**TG 18:2_37:3**

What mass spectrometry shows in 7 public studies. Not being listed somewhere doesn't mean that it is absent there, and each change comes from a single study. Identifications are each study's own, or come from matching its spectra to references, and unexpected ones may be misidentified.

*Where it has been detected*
- blood plasma (Homo sapiens) — 3 studies
- blood serum (Homo sapiens) — 1 study
- A549 cells (Homo sapiens) — 1 study
- liver (Mus musculus) — 1 study

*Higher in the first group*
- TLR2 ligand (48 h) vs no ligand, both preloaded with acetylated LDL, in bone marrow-derived macrophages from male C57BL/6J mice: 2.1x (n=4)
- TLR3 ligand (48 h) vs no ligand, both preloaded with acetylated LDL, in bone marrow-derived macrophages from male C57BL/6J mice: 3.3x (n=4)
- TLR4 ligand (48 h) vs no ligand, both preloaded with acetylated LDL, in bone marrow-derived macrophages from male C57BL/6J mice: 5.7x (n=4)
- TLR7 ligand (48 h) vs no ligand, both preloaded with acetylated LDL, in bone marrow-derived macrophages from male C57BL/6J mice: 6.4x (n=4)
- TLR9 ligand (48 h) vs no ligand, both preloaded with acetylated LDL, in bone marrow-derived macrophages from male C57BL/6J mice: 2.3x (n=4)

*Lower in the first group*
- chronic 10% CCl4 vs olive oil control, in liver of adult male mice: 1.5x (n=6)